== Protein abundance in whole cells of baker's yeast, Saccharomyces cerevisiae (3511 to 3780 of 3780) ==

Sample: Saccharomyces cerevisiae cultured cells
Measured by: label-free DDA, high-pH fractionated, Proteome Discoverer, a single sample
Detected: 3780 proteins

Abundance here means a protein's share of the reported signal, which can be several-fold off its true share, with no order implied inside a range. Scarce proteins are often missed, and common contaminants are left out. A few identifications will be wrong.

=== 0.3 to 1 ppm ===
AGC1
AGE1
AIM32
ALG13
ALK1
APC1
APC4
ATG15
ATG2
ATG9
AVT6
AXL2
AZF1
BER1
BFA1
BMT5
BNR1
BOP3
BPH1
CAF130
CDC40
CIN4
CIN8
CLB2
COG2
CSE2
CSF1
CSS1
CUS1
CUS2
CWC25
CWC27
DAL81
DBR1
DGR2
DML1
DNA2
DNF3
DOT6
DUF1
ECM22
ECT1
ELG1
ENV7
EPL1
FAA2
FIG4
FIP1
FKH2
FMP32
GCR1
GDS1
GEP7
GLG2
GLN3
GRC3
GTO1
GUT1
GYP7
HAP5
HEM25
HIR1
HRQ1
HST1
HYM1
IZH3
JLP2
KEL2
KIP2
KKQ8
LAM5
LDO16
LEU3
LIN1
LPL1
MCH1
MDM12
MDM36
MFG1
MGS1
MNT3
MPH1
MPT5
MRP17
MRS1
MRX8
MSC1
MTW1
NAS2
NIS1
NSI1
NTG1
OGG1
ORC2
P02787ups Serotransferrin (Chain 20-698)
PFK26
PHD1
PHR1
PKP2
PRM8
PRP2
PRP3
PSF1
PZF1
RAD16
RAD18
RAD9
RAV2
RGD3
RIM15
RIM20
RIM8
RPH1
RPI1
RSA1
RTP1
RTS2
RTS3
RTT101
RXT3
SAS4
SCC4
SCM3
SCO1
SFC1
SHE9
SIZ1
SKS1
SKT5
SLY41
SOK1
SOV1
SPC29
SRB8
SRL2
SSK1
STE13
STE5
SUR1
SWT1
SYF2
TAD3
TBS1
TDA11
TEA1
TGS1
THI20
TOF2
TRF5
TRM12
UBP16
UBP7
ULS1
VAM3
VIR1
VPS8
WHI5
WTM2
XRS2
YAE1
YBL059W
YDL073W
YDR109C
YDR222W
YGK3
YGR122W
YHR177W
YJR011C
YJR149W
YKL023W
YMR087W
YMR253C
YNL095C
YOL036W
YOR111W
YPL150W
YPR022C
YPT11
ZRG8

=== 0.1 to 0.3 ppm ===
AIM23
AMN1
ARP1
ASI1
ATG22
BIR1
BRF1
BSD2
CAF4
CCE1
CCH1
CHA4
CIN1
CTS2
CUP2
DAL7
DXO1
ESC8
ESL1
FDO1
FET4
FIR1
GDB1
GFD2
HMX1
HRD1
HUA2
IRS4
KHA1
LDH1
MCM10
MIF2
MIP1
MKK2
MSL1
MSM1
MTC5
NNR1
ORC3
P09211ups Glutathione S-transferase P (Chain 2-210)
PAC2
PEX1
PEX17
PIC2
PIN4
PMD1
PMS1
PMT5
PUS6
QRI7
RAD33
RIM13
RNH202
SAC3
SAS3
SLM3
STE7
STP1
SUV3
TFC8
TRP1
ULA1
UPS2
VPS70
YBR225W
YGR126W
YJL107C
YKL023C-A
YKU80
YLL054C
YLR352W
YMR196W
YOR238W

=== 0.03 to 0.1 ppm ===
ASH1
BUD8
DSF2
FEX2
HCM1
MET31
MFB1
MUS81
NUR1
PDR3
ULP2
YHR138C
YIL001W
YJL163C
YOR296W

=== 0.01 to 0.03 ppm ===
FUR4
RDS2
TUS1